Title: Polar metabolites in mouse liver (HILIC positive mode), wild-type and hepatic Pptc7 knockout, fed and fasted

Livers were taken from adult male C57BL/6J mice in which Pptc7 had been deleted in hepatocytes with a Cre-expressing AAV8 vector, or from control mice given empty vector. Some mice were fasted for 18 hours and others were left fed. PPTC7 is a mitochondrial matrix phosphatase that also helps degrade the mitophagy receptors BNIP3 and NIX, so losing it drives excess mitophagy and loss of mitochondria. This page pools all genotypes and feeding states to describe a targeted panel of amino acids and redox cofactors measured in positive ion mode.

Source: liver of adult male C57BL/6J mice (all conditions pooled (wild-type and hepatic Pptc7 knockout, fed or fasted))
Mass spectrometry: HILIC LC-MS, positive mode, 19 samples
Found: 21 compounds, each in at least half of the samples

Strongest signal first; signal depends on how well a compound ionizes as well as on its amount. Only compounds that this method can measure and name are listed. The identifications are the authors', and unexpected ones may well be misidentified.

rank	compound
1	Valine
2	Glutamine
3	Glutamic acid
4	Proline
5	Isoleucine
6	Alanine
7	Lysine
8	Leucine
9	NAD+
10	Phenylalanine
11	Histidine
12	Threonine
13	Aspartic acid
14	Glycine
15	Asparagine
16	Serine
17	NADH
18	Tyrosine
19	Acetyl-CoA
20	Arginine
21	Cystine

The panel is mostly free amino acids, with NAD+, NADH and acetyl-CoA as the cofactors. Signal intensities depend on how well each compound ionizes, so the order reflects detector response as much as concentration. Arginine and cystine sit at the bottom, which fits the high arginase activity of liver and the low free cystine within cells.